# Rattus norvegicus Mapk7 – Mitogen-activated protein kinase 7

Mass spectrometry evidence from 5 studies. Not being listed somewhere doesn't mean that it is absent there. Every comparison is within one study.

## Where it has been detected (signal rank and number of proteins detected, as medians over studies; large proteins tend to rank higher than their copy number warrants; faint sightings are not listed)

- NR8383 cells: rank 1400 of 6000 (1 study)
- INS-1 cells: rank 2600 of 5000 (1 study)
- INS-1E cells: rank 5400 of 10000 (1 study)
- heart primordium: rank 4700 of 7200 (1 study)

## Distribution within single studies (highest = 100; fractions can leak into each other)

- fractions of INS-1E cells: cytoplasm 100, whole 31, nucleus 8, membranes 7

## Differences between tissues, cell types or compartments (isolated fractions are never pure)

- cytoplasm vs total lysate, in Rattus norvegicus INS-1E cells: 2.3x higher (n=3)
- membrane fraction vs total lysate, in Rattus norvegicus INS-1E cells: 5.6x lower (n=3)

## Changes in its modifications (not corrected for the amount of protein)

- S721 and/or T723 phosphorylation (P0C865): thapsigargin vs untreated, in differentiated rat L6 myotubes: 1.7x higher (n=4)
- S721 and/or T723 phosphorylation (P0C865): hyperosmotic stress vs untreated, in differentiated rat L6 myotubes: 2.9x higher (n=3)